Title: Proteins co-immunoprecipitated with Zucchini from DTME-crosslinked Drosophila melanogaster ovaries

Zucchini (Zuc) is an endonuclease anchored on the mitochondrial outer membrane that cuts piRNA precursors to make phased piRNAs in the Drosophila germline. Ovaries were crosslinked with DTME, a cleavable thiol-reactive crosslinker, and Zuc was immunoprecipitated. Wild-type Oregon-R ovaries processed the same way served as the control.

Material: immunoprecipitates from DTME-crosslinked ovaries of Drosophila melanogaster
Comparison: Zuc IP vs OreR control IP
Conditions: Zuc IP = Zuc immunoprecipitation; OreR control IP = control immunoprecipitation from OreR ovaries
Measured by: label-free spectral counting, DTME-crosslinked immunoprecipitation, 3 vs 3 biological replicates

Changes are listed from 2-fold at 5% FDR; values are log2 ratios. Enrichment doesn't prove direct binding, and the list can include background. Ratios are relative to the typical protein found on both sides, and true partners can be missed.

Of 1366 proteins compared, 18 were enriched.

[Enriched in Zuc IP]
GH08677p (nmd): +4.2, 3/3 agree; Daedalus, isoform B (daed): +3.9, 3/3 agree; Transmembrane GTPase Marf (Marf): +3.6, 3/3 agree; Malic enzyme (Men): +3.5, 3/3 agree; Mitoguardin (Miga): +3.1, 3/3 agree; CG6851-PA, isoform A (Mtch): +2.9, 3/3 agree; RNA helicase (CG11513-RB): +2.9, 3/3 agree; RE73736p (spoon): +2.8, 3/3 agree; Pmp70, isoform C (Pmp70): +2.7, 3/3 agree.
FI02892p (Marc): +2.6, 3/3 agree; CG6756-PA, isoform A (Tom70): +2.2, 3/3 agree.

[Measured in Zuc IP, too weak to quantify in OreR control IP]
Mitochondrial cardiolipin hydrolase (zuc): 3/3 replicates; GASZ ortholog (Gasz): 3/3 replicates; CG12360, isoform A (CG12360): 3/3 replicates; Tudor and KH domain-containing protein homolog (papi): 3/3 replicates; Mitochondrial Rho GTPase (Miro): 3/3 replicates; CG7705, isoform A (CG7705-RA): 3/3 replicates; Aldehyde dehydrogenase (Aldh-III): 3/3 replicates.

Many enriched proteins sit on the mitochondrial outer membrane, including Marf, Miro, Mitoguardin, Tom70, and the piRNA factors Gasz and Papi. Zuc itself was detected only in the Zuc pull-down. Because the bait is mitochondrial, abundant mitochondrial proteins are generally somewhat enriched, so single mitochondrial enzymes may reflect co-purifying mitochondria rather than direct partners.